**Eukaryotic translation release factor 3, isoform C (Elf) in Drosophila melanogaster**

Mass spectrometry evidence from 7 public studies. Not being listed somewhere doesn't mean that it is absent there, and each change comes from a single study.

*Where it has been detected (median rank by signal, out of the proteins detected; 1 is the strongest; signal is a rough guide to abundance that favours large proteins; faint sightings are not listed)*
S2R+ cells — #580 of 4200 (1 study)
whole body — #640 of 3100 (1 study)
head — #1200 of 5300 (1 study)
male accessory gland — #710 of 1500 (1 study)
midgut — #930 of 2400 (1 study)

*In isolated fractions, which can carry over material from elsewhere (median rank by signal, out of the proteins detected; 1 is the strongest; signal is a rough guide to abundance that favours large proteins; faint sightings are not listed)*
L2-4 cells, soluble nuclear extract — #280 of 3800 (1 study)
L2-4 cells, chromatin — #350 of 3400 (1 study)
S2 cells, lipid droplets — #600 of 4100 (1 study)
L2-4 cells, membranes — #780 of 3900 (1 study)
L2-4 cells, final pellet — #800 of 3300 (1 study)
L2-4 cells, cytoplasm — #880 of 3300 (1 study)